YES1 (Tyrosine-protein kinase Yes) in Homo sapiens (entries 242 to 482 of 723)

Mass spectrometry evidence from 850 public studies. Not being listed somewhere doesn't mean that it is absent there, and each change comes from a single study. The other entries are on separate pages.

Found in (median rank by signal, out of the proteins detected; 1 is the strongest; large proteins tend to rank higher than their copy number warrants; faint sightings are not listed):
  VM-Cub-1 cells | no. 1500 of 2400 (1 study)
  placenta barrier model | no. 2600 of 7000 (1 study)
  SUIT-2 cells | no. 1600 of 2500 (1 study)
  2102Ep cells | no. 1800 of 3200 (1 study)
  cerebral organoids | no. 2500 of 6500 (6 studies, 1900 to 3800)
  limbal epithelial stem cells | no. 2000 of 4100 (1 study)
  ventricular zone | no. 1600 of 2600 (1 study)
  cortical organoids | no. 2200 of 4900 (4 studies, 1200 to 2500)
  MO3.13 cells | no. 1800 of 3100 (1 study)
  MV4-11 cells | no. 2800 of 7700 (2 studies, 1700 to 3900)
  A549-ACE2 cells (Homo sapiens with Severe acute respiratory syndrome coronavirus 2) | no. 2400 of 5700 (1 study)
  colon cancer cells | no. 2500 of 6100 (1 study)
  MEG-01 cells | no. 2700 of 7300 (2 studies, 1000 to 4400)
  keratinocytes | no. 2100 of 4200 (4 studies, 1300 to 2300)
  JHOC-5 cells | no. 2600 of 6900 (2 studies, 1900 to 3400)
  HEK293T cells | no. 2500 of 6300 (26 studies, middle half 1900 to 3300)
  Calu-3 cells (Homo sapiens with Severe acute respiratory syndrome coronavirus 2) | no. 2800 of 7400 (3 studies, 2300 to 2900)
  amnion | no. 1500 of 2100 (1 study)
  LNCaP AI cells | no. 2600 of 6700 (1 study)
  transplanted colon organoids | no. 2200 of 4700 (1 study)
  IGROV1 cells | no. 2300 of 5200 (1 study)
  imBMEP-A cells | no. 1900 of 3500 (1 study)
  fibroblasts (Homo sapiens with Murine respirovirus) | no. 2800 of 7300 (1 study)
  A549-ACE2 cells (Homo sapiens with Severe acute respiratory syndrome-related coronavirus) | no. 2400 of 5700 (1 study)
  MAST109 cells | no. 3000 of 8700 (1 study)
  enteroids | no. 2600 of 6300 (1 study)
  H460 cells | no. 2600 of 6500 (1 study)
  heart | no. 2100 of 4300 (2 studies, 1600 to 2700)
  HSC-6 cells | no. 1900 of 3200 (1 study)
  RH36 cells | no. 2100 of 4300 (1 study)
  HEK293 Flp-In cells | no. 3000 of 8400 (1 study)
  HaCaT cells (Homo sapiens with Human alphaherpesvirus 1) | no. 2500 of 5800 (1 study)
  craniopharyngioma | no. 2000 of 3600 (1 study)
  brain | no. 2200 of 4500 (4 studies, 1500 to 3900)
  OV231 cells | no. 2800 of 7200 (1 study)
  nasal epithelium ALI culture | no. 2200 of 4300 (1 study)
  HGEK-16 gingival keratinocytes | no. 1800 of 3100 (1 study)
  SW48 cells | no. 1900 of 3400 (1 study)
  NCI-H292 cells | no. 2600 of 6000 (1 study)
  iPSC-derived neuronal cells | no. 2900 of 7600 (1 study)
  Calu-3 cells | no. 2900 of 7400 (2 studies, 2800 to 3000)
  left ventricle | no. 2600 of 6200 (3 studies, 2300 to 3000)
  HBEC3-KT cells | no. 2300 of 4600 (1 study)
  osteoblasts | no. 2800 of 7100 (1 study)
  OV81.2 cells | no. 2900 of 7200 (1 study)
  myospheres | no. 1700 of 2500 (1 study)
  nasal epithelium ALI culture (Homo sapiens with Severe acute respiratory syndrome coronavirus 2) | no. 2200 of 4300 (1 study)
  iPS cells | no. 2100 of 3800 (4 studies, 1200 to 2400)
  KCNR cells | no. 3200 of 8700 (1 study)
  breast tumor | no. 2300 of 4700 (4 studies, 1300 to 2800)
  granulosa cells | no. 2400 of 5200 (2 studies, 2200 to 2700)
  K562 cells | no. 2700 of 6200 (19 studies, middle half 2000 to 3000)
  SNU-423 cells | no. 2800 of 6600 (1 study)
  peripheral blood mononuclear cells | no. 2800 of 6500 (2 studies, 2000 to 3500)
  N/TERT keratinocytes | no. 2400 of 4700 (1 study)
  NCI-H1568 cells | no. 2900 of 7200 (1 study)
  fibroblasts (Homo sapiens with Human betaherpesvirus 5) | no. 2900 of 6900 (1 study)
  adrenal gland | no. 2600 of 5600 (2 studies, 1700 to 3500)
  ovarian tumor | no. 3000 of 7300 (3 studies, 2200 to 4300)
  T47D cells | no. 2700 of 5900 (3 studies, 2300 to 2700)
  SD-1 cells | no. 2600 of 5700 (1 study)
  fibroblasts (Homo sapiens with human cytomegalovirus) | no. 2800 of 6600 (1 study)
  patient-derived tumoroids | no. 2800 of 6600 (1 study)
  cancer-associated fibroblasts | no. 2900 of 6700 (2 studies, 2100 to 3600)
  H9 embryonic stem cells | no. 2400 of 4600 (1 study)
  iPSC-derived myoblasts | no. 2600 of 5700 (1 study)
  CuFi-5 cells | no. 2100 of 3700 (1 study)
  hepatocytes | no. 2500 of 5200 (1 study)
  K029A cells | no. 2900 of 6600 (1 study)
  cardiac fibroblasts | no. 2000 of 3200 (2 studies, 1700 to 2300)
  LS174T cells | no. 2400 of 4700 (2 studies, 1800 to 3100)
  colon | no. 2300 of 4400 (5 studies, 630 to 3400)
  KM12L4a cells | no. 2600 of 5600 (1 study)
  QH cells | no. 2100 of 3500 (1 study)
  KURAMOCHI cells | no. 2500 of 5100 (1 study)
  KGN cells | no. 2300 of 4100 (3 studies, 1600 to 2800)
  melanoma | no. 3000 of 7300 (3 studies, 2400 to 3200)
  SEM cells | no. 3200 of 8100 (1 study)
  HSMM-C3 cells | no. 2300 of 4100 (1 study)
  mesenchymal stem cells | no. 3000 of 7200 (2 studies, 2400 to 3600)
  SH-SY5Y cells | no. 3300 of 8600 (8 studies, middle half 2300 to 4700)
  meibomian gland carcinoma cells | no. 2200 of 3800 (1 study)
  myocardium | no. 2800 of 6000 (1 study)
  cervical squamous cell carcinoma cells | no. 2900 of 6300 (1 study)
  HEK293T cells (Homo sapiens with Severe acute respiratory syndrome coronavirus 2) | no. 2600 of 5200 (1 study)
  cultured breast cell line | no. 3000 of 6900 (1 study)
  cancer cell lines | no. 3000 of 6900 (2 studies, 2600 to 3400)
  bladder cancer cell lines | no. 2500 of 4900 (1 study)
  tumor | no. 2900 of 6200 (1 study)
  cultured cancer cells | no. 3300 of 8300 (1 study)
  NALM-6 cells | no. 3300 of 8100 (1 study)
  esophagus | no. 2800 of 5900 (2 studies, 2600 to 3000)
  blood | no. 2100 of 3400 (1 study)
  glioblastoma cells | no. 3100 of 7200 (3 studies, 1700 to 3400)
  liver | no. 2500 of 4900 (11 studies, middle half 2300 to 2600)
  head and neck squamous cell carcinoma tumor | no. 3500 of 9200 (1 study)
  H4 cells | no. 2600 of 5100 (1 study)
  THP-1 cells | no. 2800 of 6000 (5 studies, 2500 to 4100)
  A549 cells | no. 3200 of 7400 (16 studies, middle half 1700 to 3800)
  cerebral cortex | no. 2800 of 5600 (3 studies, 2700 to 3400)
  iPSC-derived cardiomyocytes | no. 2900 of 6400 (4 studies, 1500 to 4200)
  Flp-In 293 cells | no. 3200 of 7700 (1 study)
  MDA-MB-231-LM2 cells | no. 2800 of 5600 (1 study)
  KM12SM cells | no. 3000 of 6700 (1 study)
  QBI-293 cells | no. 3100 of 7000 (1 study)
  HFFF-TERT fibroblasts (Homo sapiens with human cytomegalovirus) | no. 2800 of 5800 (1 study)
  MCF7-TR cells | no. 2100 of 3100 (1 study)
  right atrium | no. 2700 of 5200 (2 studies, 2500 to 3000)
  metastatic pancreatic ductal adenocarcinoma tumor | no. 3100 of 7000 (1 study)
  HFFF-TERT fibroblasts (Homo sapiens with Human betaherpesvirus 5) | no. 3100 of 7000 (2 studies, 1700 to 4600)
  colorectal tumor | no. 3400 of 8000 (2 studies, 3100 to 3600)
  pancreatic stellate cells | no. 2500 of 4200 (1 study)
  C3A cells | no. 2200 of 3400 (1 study)
  diffuse intrinsic pontine glioma cells | no. 2400 of 4100 (1 study)
  hippocampal graft (Homo sapiens with Mus musculus) | no. 3300 of 7600 (1 study)
  hTERT RPE-1 cells | no. 3200 of 7100 (3 studies, 2400 to 4400)
  DU145 cells | no. 3000 of 6200 (2 studies, 2500 to 3500)
  VCaP cells | no. 3200 of 7100 (1 study)
  HGEK-16 gingival keratinocytes (Homo sapiens with Aggregatibacter aphrophilus with Aggregatibacter actinomycetemcomitans) | no. 2200 of 3300 (1 study)
  neural stem cells | no. 3500 of 8400 (2 studies, 3300 to 3700)
  telencephalic organoids | no. 3000 of 5900 (1 study)
  high-grade glioma | no. 2600 of 4600 (1 study)
  NCI-H1975 cells | no. 3400 of 7900 (1 study)
  Mast97 cells | no. 3600 of 8700 (1 study)
  SKOV3-IP1 cells | no. 3100 of 6300 (1 study)
  skeletal muscle fibers | no. 2200 of 3200 (1 study)
  sperm | no. 2700 of 5000 (3 studies, 2300 to 3600)
  Hep3B2.1-7 cells | no. 3200 of 6600 (1 study)
  iPSC-derived midbrain dopaminergic neurons | no. 3200 of 6800 (2 studies, 2900 to 3500)
  frontal cortex | no. 2800 of 5300 (2 studies, 1400 to 4200)
  A549 cells (Homo sapiens with Human adenovirus C serotype 5) | no. 2900 of 5600 (1 study)
  skin organoid epidermis | no. 3300 of 7100 (1 study)
  OVCAR-8 cells | no. 3200 of 6600 (1 study)
  SCaBER cells | no. 2900 of 5400 (1 study)
  stem cell-derived cardiomyocyte aggregates | no. 2500 of 4000 (1 study)
  HGEK-16 gingival keratinocytes (Homo sapiens with Aggregatibacter aphrophilus) | no. 2300 of 3300 (1 study)
  T-REx-293 cells | no. 3300 of 7100 (2 studies, 2300 to 4300)
  intracellular in epithelial cells (Pseudomonas aeruginosa with Homo sapiens) | no. 2600 of 4200 (1 study)
  3D bone model | no. 2300 of 3300 (1 study)
  BeWo b30 cells | no. 2500 of 4000 (1 study)
  HFFF2 cells | no. 3200 of 6700 (1 study)
  low-grade serous ovarian cancer cells | no. 2300 of 3400 (1 study)
  MEL202 R625G-DEG cells | no. 3500 of 7900 (1 study)
  HT-1080 cells | no. 3200 of 6600 (4 studies, 2600 to 4400)
  HepAD38 cells | no. 2700 of 4400 (1 study)
  293T cells | no. 3500 of 7600 (1 study)
  bronchial epithelial cells | no. 3000 of 5500 (1 study)
  bronchial epithelial cells (Homo sapiens with Severe acute respiratory syndrome coronavirus 2) | no. 2900 of 5400 (1 study)
  H441 cells | no. 3500 of 7700 (2 studies, 3200 to 3900)
  UM-UC-3 cells | no. 2900 of 5200 (1 study)
  OKF6/TERT1 cells | no. 2600 of 4100 (1 study)
  pluripotent stem cell-derived neurons | no. 2600 of 4100 (1 study)
  A549 cells (Homo sapiens with Influenza A virus) | no. 3800 of 8800 (2 studies, 2800 to 4900)
  primary hepatocytes | no. 3000 of 5400 (2 studies, 2600 to 3400)
  HFFF-TERT fibroblasts (Homo sapiens with Vaccinia virus) | no. 3400 of 6900 (2 studies, 2800 to 4100)
  entorhinal cortex | no. 2900 of 4800 (1 study)
  foreskin fibroblasts | no. 2900 of 5100 (2 studies, 2000 to 3900)
  SaOS-2 cells | no. 3000 of 5400 (2 studies, 2100 to 4000)
  pericytes | no. 3300 of 6500 (1 study)
  bronchial epithelial cells (Homo sapiens with Severe acute respiratory syndrome-related coronavirus) | no. 3100 of 5400 (1 study)
  KG-1 cells | no. 3200 of 6000 (1 study)
  293T cells (Homo sapiens with Severe acute respiratory syndrome coronavirus 2) | no. 3600 of 7600 (1 study)
  THP-1 cells (Homo sapiens with Semliki Forest virus) | no. 2900 of 4900 (1 study)
  451Lu cells | no. 2600 of 4000 (1 study)
  HL-60 cells | no. 3100 of 5600 (2 studies, 2700 to 3600)
  iPSC-derived cardiac cells | no. 3500 of 6800 (1 study)
  left atrium | no. 3100 of 5300 (1 study)
  NT2-D1 cells | no. 2900 of 4800 (1 study)
  KBM-7 cells | no. 3700 of 7500 (1 study)
  vertebra bone marrow | no. 3100 of 5400 (1 study)
  SW620 cells | no. 3600 of 7000 (2 studies, 3500 to 3700)
  A-498 cells | no. 3700 of 7400 (1 study)
  breast | no. 3500 of 6600 (2 studies, 2300 to 4600)
  pelvis bone marrow | no. 3200 of 5500 (1 study)
  thoracic aorta | no. 3600 of 6800 (1 study)
  A549 cells (Homo sapiens with Influenza B virus) | no. 3200 of 5300 (1 study)
  right atrial appendage | no. 2800 of 3900 (1 study)
  liver metastasis | no. 3700 of 7000 (1 study)
  ovarian clear cell carcinoma cells | no. 3500 of 6100 (1 study)
  Huh7 cells (Homo sapiens with MERS coronavirus) | no. 3700 of 6900 (1 study)
  SUM159PT cells | no. 3400 of 5600 (5 studies, 2500 to 4300)
  LPS141 cells | no. 3700 of 6600 (1 study)
  SNU-C5 cells (Homo sapiens with Escherichia coli) | no. 4300 of 9100 (1 study)
  HFFF2 cells (Homo sapiens with Human betaherpesvirus 5) | no. 3800 of 6800 (1 study)
  pericytes (Homo sapiens with Human immunodeficiency virus 1 with Severe acute respiratory syndrome coronavirus 2) | no. 3700 of 6500 (1 study)
  SNU-C5 cells | no. 4100 of 8000 (1 study)
  THP-1 macrophages | no. 3600 of 6000 (2 studies, 3000 to 4100)
  retinal pigment epithelium | no. 3900 of 7100 (1 study)
  BLM cells | no. 4000 of 7700 (1 study)
  SW1990 cells | no. 3900 of 7000 (1 study)
  pericytes (Homo sapiens with Severe acute respiratory syndrome coronavirus 2) | no. 3700 of 6500 (1 study)
  bone marrow plasma cells | no. 3600 of 5900 (1 study)
  astrocytes (Homo sapiens with Human immunodeficiency virus 1 with Severe acute respiratory syndrome coronavirus 2) | no. 3500 of 5600 (1 study)
  CA1 region of hippocampus | no. 3400 of 5300 (1 study)
  U937 cells | no. 3900 of 6800 (2 studies, 3300 to 4400)
  HUVEC-CS cells | no. 3600 of 5900 (1 study)
  astrocytes (Homo sapiens with Severe acute respiratory syndrome coronavirus 2) | no. 3500 of 5600 (1 study)
  interventricular septum | no. 3500 of 5400 (1 study)
  LP-1 cells | no. 4200 of 8100 (1 study)
  SK-MEL-239 cells | no. 3200 of 4700 (1 study)
  THP-1 macrophages (Homo sapiens with Vaccinia virus) | no. 4000 of 7200 (1 study)
  myotubes | no. 3300 of 4800 (1 study)
  tumor pericytes | no. 3600 of 5600 (1 study)
  2-cell embryo | no. 3800 of 6100 (1 study)
  MelJuSo cells | no. 4000 of 6700 (1 study)
  pancreatic neuroendocrine neoplasm | no. 4100 of 7000 (1 study)
  iPSC-derived neurons | no. 4000 of 6900 (5 studies, 1600 to 5100)
  pancreatic tumor | no. 4400 of 8200 (2 studies, 4200 to 4700)
  1321N1 cells | no. 5100 of 11000 (1 study)
  HPAC cells | no. 3900 of 6100 (1 study)
  SK-MEL-2 cells | no. 4100 of 6600 (1 study)
  KM12C cells | no. 4100 of 6800 (1 study)
  SK-MEL-28 cells | no. 5200 of 11000 (1 study)
  SET-2 cells | no. 3900 of 5900 (1 study)
  stem cell-derived cerebral organoids | no. 3800 of 5600 (1 study)
  IMR-90 cells | no. 4400 of 7500 (1 study)
  LS1034 cells | no. 4600 of 7900 (1 study)
  mesangial cells | no. 4300 of 6800 (1 study)
  UT-7 cells | no. 4000 of 5900 (1 study)
  embryoid bodies | no. 4500 of 7200 (1 study)
  JJN-3 cells | no. 4900 of 8400 (1 study)
  HEL92.1.7 cells | no. 4100 of 5800 (1 study)
  KM12 cells | no. 4400 of 6700 (1 study)
  MM6 cells | no. 4100 of 5900 (1 study)
  SK-MEL-147 cells | no. 4800 of 8000 (1 study)
  DAOY cells | no. 4500 of 7000 (1 study)
  1BR3-hTERT cells | no. 4800 of 7400 (1 study)
  NCI-H929 cells | no. 5100 of 8500 (1 study)
  lymphoma cell lines | no. 5500 of 9100 (1 study)
  OPM-2 cells | no. 5200 of 8100 (1 study)
  MCF7 and T47D cells | no. 5000 of 7400 (1 study)
  cholangiocytes | no. 5000 of 7500 (1 study)
  MM.1S cells | no. 5700 of 8300 (1 study)
  iPSC-derived dopaminergic neurons | no. 6000 of 8800 (1 study)

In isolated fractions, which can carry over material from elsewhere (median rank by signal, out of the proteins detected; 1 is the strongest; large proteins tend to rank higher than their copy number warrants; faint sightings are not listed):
  PC-3 cells, extracellular vesicles | no. 62 of 1000 (1 study)
  DOK cells, migrasomes | no. 140 of 2300 (1 study)
  glioma cells, extracellular vesicles | no. 120 of 980 (1 study)
  LAPC-4 cells, extracellular vesicles | no. 300 of 5600 (1 study)
  AGS cells, extracellular vesicles (Homo sapiens with Helicobacter pylori) | no. 200 of 1600 (1 study)
  PANC-1 cells, extracellular vesicles | no. 260 of 2500 (1 study)
  AGS cells, extracellular vesicles | no. 200 of 1400 (1 study)